**Mus musculus Zcchc6, Terminal uridylyltransferase 7**

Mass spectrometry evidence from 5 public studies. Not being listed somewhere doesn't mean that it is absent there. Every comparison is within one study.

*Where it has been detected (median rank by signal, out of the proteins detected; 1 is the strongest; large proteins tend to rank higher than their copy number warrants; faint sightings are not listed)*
right atrium | rank 2200 of 5500 (1 study)
cortical astrocytes | rank 2500 of 6500 (1 study)
left atrium | rank 2700 of 5500 (1 study)
N9 microglia | rank 3400 of 6300 (1 study)
NSC-34 cells | rank 3600 of 6300 (1 study)
MH22a cells | rank 3600 of 6300 (1 study)

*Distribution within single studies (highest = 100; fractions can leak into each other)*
right atrium 100, left atrium 88
liver 100, kidney 48, brain 47

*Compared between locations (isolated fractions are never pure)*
Mus musculus; liver vs brain: 2.1-fold higher (n=2)
heart tissue of mice; right atrium vs right ventricle: quantified only in right atrium (n=3)

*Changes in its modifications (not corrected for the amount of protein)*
S172 phosphorylation (E9PUA2): quiescent primary lung fibroblasts from mice, grown to confluence in culture; 32 °C vs 37 °C, both in 350 mOsm/l medium: 1.4-fold higher (n=2)